# CLPP3 (ATP-dependent Clp protease proteolytic subunit 3, chloroplastic), Arabidopsis thaliana [Q9SXJ6]

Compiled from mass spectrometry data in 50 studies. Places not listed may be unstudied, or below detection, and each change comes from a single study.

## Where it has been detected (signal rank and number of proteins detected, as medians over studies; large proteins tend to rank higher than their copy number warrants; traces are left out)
  embryo; #460 of 1900 (1 study)
  whole plant; #890 of 4600 (5 studies, 760 to 1400)
  leaf; #870 of 2700 (12 studies, middle half 700 to 1000)
  seedling; #1100 of 4300 (17 studies, middle half 930 to 1500)
  cultured cells; #1500 of 5100 (2 studies, 530 to 2400)
  shoot; #1400 of 4400 (5 studies, 780 to 2500)
  dry seed; #1300 of 2800 (1 study)
  seedling (Arabidopsis thaliana with Actinacidiphila cocklensis); #1200 of 2400 (1 study)
  seedling (Arabidopsis thaliana with Actinacidiphila bryophytorum); #1200 of 2400 (1 study)
  rosette; #1600 of 3800 (3 studies, 810 to 2500)
  leaf epidermis; #1900 of 3700 (1 study)
  root; #3000 of 7600 (3 studies, 1900 to 3300)
  seed; #3100 of 7800 (1 study)

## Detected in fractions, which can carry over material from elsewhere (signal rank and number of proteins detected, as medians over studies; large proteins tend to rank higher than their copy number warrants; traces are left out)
  cell suspension culture, soluble fraction; #1200 of 6000 (1 study)
  seed, polysomes; #1900 of 6400 (1 study)

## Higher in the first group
  24 h white light vs 0 h (etiolated) [whole seedlings of Arabidopsis thaliana Col-0 grown 3 days in the dark]: 1.6× (n=3)
  72 h white light vs 0 h (etiolated) [whole seedlings of Arabidopsis thaliana Col-0 grown 3 days in the dark]: 1.9× (n=3)
  96 h white light vs 0 h (etiolated) [whole seedlings of Arabidopsis thaliana Col-0 grown 3 days in the dark]: 2× (n=3)

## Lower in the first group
  lincomycin vs untreated, in Col-0 [6-day-old Arabidopsis thaliana Col-0 seedlings]: 2.8× (n=3)